# Compounds identified in strawberry fruit by LC-MS/MS

Whole strawberry fruit (Fragaria x ananassa) was extracted and analysed by liquid chromatography–tandem mass spectrometry within a global food metabolomics survey. Compounds were named by matching fragmentation spectra to public reference libraries, so only molecules with good library spectra appear, and most of the fruit's major metabolites are not captured.

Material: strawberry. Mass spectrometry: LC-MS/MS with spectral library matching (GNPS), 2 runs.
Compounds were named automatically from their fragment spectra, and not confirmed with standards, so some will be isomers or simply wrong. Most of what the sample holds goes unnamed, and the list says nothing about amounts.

Metabolite	Runs found in
Citric acid	2/2
Ellagic acid	2/2
Tryptophan	2/2
Afzelechin	1/2
Fluopyram	1/2
Glycerophosphocholine	1/2
Phenylalanine	1/2

Ellagic acid and afzelechin fit strawberry chemistry: the fruit is rich in ellagitannins, which release ellagic acid, and in afzelechin-based proanthocyanidins. Fluopyram is a fungicide used on strawberry crops, so it most likely reflects a pesticide residue on the fruit and not a plant metabolite.